Title: Uncharacterized protein (IMPAD1) in Gallus gallus

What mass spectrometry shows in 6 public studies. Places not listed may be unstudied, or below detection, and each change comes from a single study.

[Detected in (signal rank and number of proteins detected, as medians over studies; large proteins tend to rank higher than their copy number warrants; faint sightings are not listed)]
- chondrogenic micromass culture — rank 1500 of 5900 (1 study)
- DT40 cells — rank 1900 of 6100 (1 study)
- bursa of Fabricius (Gallus gallus with Reticuloendotheliosis virus) — rank 2200 of 5600 (1 study)
- embryonic fibroblasts — rank 1400 of 2300 (1 study)
- brain — rank 3100 of 6300 (1 study)

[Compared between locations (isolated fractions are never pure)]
- migrasomes (collagen) vs cell body — Gallus gallus embryo cells — 2.9x higher (n=3)
- migrasomes (trypsin) vs cell body — Gallus gallus embryo cells — 2.3x higher (n=2)